# Leaf proteome of date palm under drought in a simulated summer climate

Young date palm (Phoenix dactylifera) plants were grown in climate chambers simulating the hot Saudi Arabian summer, with noon temperatures near 40 °C, and either kept well watered or deprived of soil water. Leaves were collected at severe drought and their proteins quantified by label-free LC-MS/MS. Date palm is adapted to arid habitats and tolerates large seasonal and daily temperature swings.

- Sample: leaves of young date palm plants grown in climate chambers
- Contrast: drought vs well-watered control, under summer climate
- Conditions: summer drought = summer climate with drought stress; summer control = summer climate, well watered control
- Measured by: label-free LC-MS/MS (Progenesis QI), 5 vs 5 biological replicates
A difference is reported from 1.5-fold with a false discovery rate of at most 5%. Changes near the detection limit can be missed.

Of 2867 proteins tested, 2 were higher and none lower in “summer drought” than in “summer control”.

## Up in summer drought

| id | name | fold change | replicates agreeing |
| --- | --- | --- | --- |
| XP_008776280.1 | macrophage migration inhibitory factor homolog | 4.3× | 5/5 |
| XP_008787611.1 | rho GTPase-activating protein 5-like isoform X1 | 3.2× | 5/5 |

Among the leaf proteins that rose clearly in droughted summer plants are a homolog of macrophage migration inhibitory factor, which in plants is a tautomerase-like protein of uncertain function, and a rho GTPase-activating protein.